# Drosophila melanogaster Testin (Tes)

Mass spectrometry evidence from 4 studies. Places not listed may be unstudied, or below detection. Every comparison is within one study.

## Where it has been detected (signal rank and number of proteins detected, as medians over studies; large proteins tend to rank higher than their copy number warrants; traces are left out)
S2R+ cells: #2600 of 4200 (1 study)
testis: #3300 of 5700 (1 study)
prepupa: #3900 of 6900 (1 study)

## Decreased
P. entomophila infection (16 h) vs uninfected, in dissected guts of adult female Drosophila melanogaster: 1.8x (n=5)